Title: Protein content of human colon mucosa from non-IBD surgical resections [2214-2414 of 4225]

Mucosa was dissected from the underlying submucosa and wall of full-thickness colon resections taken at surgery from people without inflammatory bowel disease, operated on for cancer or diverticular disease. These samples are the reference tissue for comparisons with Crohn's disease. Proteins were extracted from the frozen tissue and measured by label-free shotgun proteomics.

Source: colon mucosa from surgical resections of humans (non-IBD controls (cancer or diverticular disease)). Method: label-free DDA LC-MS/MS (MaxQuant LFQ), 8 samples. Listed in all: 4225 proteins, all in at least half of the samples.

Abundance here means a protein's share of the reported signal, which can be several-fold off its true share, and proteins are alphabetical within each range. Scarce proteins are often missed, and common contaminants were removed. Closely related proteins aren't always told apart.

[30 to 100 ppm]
• ALDH5A1
• RAB3D

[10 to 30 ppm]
• ABR
• ACP2
• ACSL4
• AGK
• AGO1
• AHNAK2
• ALG1
• ALG13
• ALOX15
• APOOL
• ARFIP2
• ARHGAP17
• ARHGAP18
• ARHGEF16
• ARPIN
• ASPSCR1
• ATG3
• ATL2
• ATP6V0D1
• BAG3
• BST2
• CALML4
• CANT1
• CARHSP1
• CARS2
• CCDC22
• CCDC93
• CDKN2AIP
• CDS2
• CDV3
• CHL1
• CHMP1A
• CLCA4
• CLYBL
• CNNM4
• COG3
• COG4
• COG5
• COL4A1/COL4A5
• COPS6
• CPD
• CSNK1A1/CSNK1A1L
• CSPG4
• CTNNA2
• CTSH
• CUL4A
• DDX42
• DHCR7
• DIAPH2
• DOCK2
• DPM1
• DPT
• DUSP3
• EEF1E1
• EIF2AK2
• EML1
• ENSP00000400238
• ENSP00000424190
• EPB41L1
• FAH
• FAM3C
• FBLN5
• FCGRT
• FOLR2
• FRYL
• GALNT4
• GCA
• GIMAP1
• GIMAP4
• GOLPH3L
• GSDMB
• GSTA2
• H1-10
• HIP1R
• HMBS
• HMOX1
• HNRNPH2
• HOOK1
• ICAM1
• IL18
• ITGA7
• ITGAM
• ITGB3
• ITPA
• KLK1
• KPNA1
• LAMP2
• LAMTOR1
• LIPA
• LPA
• LRG_376p1
• LRRFIP2
• LSM4
• MCM3
• MEP1A
• METAP1
• MIX23
• MNDA
• MOB1A/MOB1B
• MPO
• MRPL39
• MRPL43
• MRPS18B
• MRPS30
• MT-ND4
• MTX1
• MYCBP
• NADK2
• NADSYN1
• NAXD
• NCF2
• NQO2
• NSDHL
• NT5C2
• NT5DC1
• NUDT9
• OAS1
• P4HA1
• PC
• PDE12
• PDS5A
• PGLYRP2
• PHLDB1
• PLBD1
• PLSCR1
• PMVK
• POLR2H
• PPIF
• PPIH
• PPL
• PPP1R12C
• PPP2R5D
• PREB
• PRG2
• PRKAG1
• PRKCD
• PSIP1
• PSME3
• PSMF1
• PTER
• PTGS1
• PUM1
• PURB
• RAD21
• RBP4
• RDH13
• RDX
• REXO2
• RGS10
• RHOT2
• RPL37A
• RPRD1B
• SCO2
• SERPINA4
• SF3B6
• SLC1A5
• SLC39A7
• SMCHD1
• SMS
• SNRPC
• SNW1
• SQSTM1
• STAM2
• STAT2
• STK4
• STXBP5
• SUN1
• SUPT5H
• TAX1BP3
• TBL1XR1
• TBRG4
• TBXAS1
• THBS1
• THOC7
• TIMM50
• TMEM30A
• TMEM30B
• TMX2
• TNPO3
• TP53BP1
• TRAPPC3
• TRIP10
• TRIR
• TRMT10C
• UBA5
• UBAP2L
• UBE2J1
• UBE2M
• UBQLN2
• UPP1
• VPS25
• VPS26B
• VPS28
• VPS36
• WASHC5
• YKT6
• YTHDF2
• ZFPL1
• ZFR